== Tc00.1047053504433.10, ADP-ribosylation factor-like protein 3, Trypanosoma cruzi ==

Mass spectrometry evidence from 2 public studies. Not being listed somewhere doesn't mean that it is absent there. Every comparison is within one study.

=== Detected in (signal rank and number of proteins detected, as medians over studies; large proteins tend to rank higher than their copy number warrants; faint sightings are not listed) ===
- cultured cells | #160 of 1900 (1 study)
- cultured cells | #240 of 1900 (1 study)
- epimastigotes | #520 of 7500 (1 study)
- amastigotes | #460 of 4700 (1 study)
- trypomastigotes | #570 of 3400 (1 study)